## His-Ser

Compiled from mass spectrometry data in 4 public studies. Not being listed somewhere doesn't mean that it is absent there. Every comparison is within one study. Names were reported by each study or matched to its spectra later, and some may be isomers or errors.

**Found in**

jejunum lumen (Homo sapiens): 1 study
A549 cells (Homo sapiens): 1 study
A549 cells (Homo sapiens with Rickettsia parkeri): 1 study
cecal contents (Mus musculus): 1 study
cecal contents (Mus musculus with Eggerthella lenta): 1 study
large intestine contents (Mus musculus): 1 study
large intestine contents (Mus musculus with Eggerthella lenta): 1 study
small intestine contents (Mus musculus): 1 study
small intestine contents (Mus musculus with Eggerthella lenta): 1 study
small intestine lumen (microbial community with Homo sapiens): 1 study
stool (microbial community with Homo sapiens): 1 study